== UQCRC1 Macaca fascicularis brain cDNA clone: QmoA-10829, similar to human ubiquinol-cytochrome c reductase core protein I(UQCRC1), mRNA, RefSeq: NM_003365.2 in Macaca fascicularis ==

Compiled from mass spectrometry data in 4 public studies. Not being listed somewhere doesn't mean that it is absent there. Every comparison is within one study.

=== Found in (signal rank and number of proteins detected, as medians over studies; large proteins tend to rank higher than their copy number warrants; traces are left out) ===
cerebral cortex — #81 of 5300 (1 study)
spinal cord — #120 of 5200 (1 study)
sperm — #87 of 1500 (1 study)
liver — #330 of 4300 (1 study)

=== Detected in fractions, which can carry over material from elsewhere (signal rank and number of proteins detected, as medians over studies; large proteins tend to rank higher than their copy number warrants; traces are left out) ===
cerebral cortex, synaptosomes — #61 of 7900 (1 study)